bamD, Outer membrane protein assembly factor BamD in Gluconacetobacter diazotrophicus

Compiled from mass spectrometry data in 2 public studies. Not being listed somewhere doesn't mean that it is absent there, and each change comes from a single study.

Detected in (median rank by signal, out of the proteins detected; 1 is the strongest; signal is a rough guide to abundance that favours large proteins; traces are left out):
  cultured cells [rank 300 of 690 (1 study)]

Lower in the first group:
  2.5 mM CoCl2 vs untreated [Gluconacetobacter diazotrophicus PAL5 cells grown to exponential phase]: 1.6× (n=3)
  3.5 mM zinc chloride (12 h) vs untreated [Gluconacetobacter diazotrophicus PAL5 cell cultures]: 2.3× (n=3)